== CTHT_0066200 (60S ribosomal protein L36) in Chaetomium thermophilum [G0SGG0] ==

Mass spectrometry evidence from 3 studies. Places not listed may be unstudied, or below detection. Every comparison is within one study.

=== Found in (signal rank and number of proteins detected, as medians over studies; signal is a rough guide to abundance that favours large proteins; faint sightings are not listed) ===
cultured cells	no. 1900 of 5000 (1 study)
mycelium	no. 2400 of 3700 (1 study)

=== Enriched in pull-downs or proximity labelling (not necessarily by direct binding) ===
Naa15 pull-down vs untagged wild-type control [IgG-Sepharose TAP pull-outs from mycelium of Chaetomium thermophilum]: 4.5× (n=3)